# MAP65-2 65-kDa microtubule-associated protein 2 in Arabidopsis thaliana

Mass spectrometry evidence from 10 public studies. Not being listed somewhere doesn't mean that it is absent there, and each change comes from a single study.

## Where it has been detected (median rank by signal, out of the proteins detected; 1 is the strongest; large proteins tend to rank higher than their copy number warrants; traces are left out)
whole plant  rank 2600 of 10000 (1 study)
seedling  rank 2300 of 5800 (5 studies, 1500 to 4200)
root  rank 2900 of 7600 (3 studies, 2600 to 4100)

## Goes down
72 h white light vs 0 h (etiolated), in whole seedlings of Arabidopsis thaliana Col-0 grown 3 days in the dark: 2.1-fold (n=3)
96 h white light vs 0 h (etiolated), in whole seedlings of Arabidopsis thaliana Col-0 grown 3 days in the dark: 2.1-fold (n=3)
carbon starvation vs control with carbon, in atg5 knockout, in Arabidopsis thaliana plants: quantified only in atg5 control (n=4)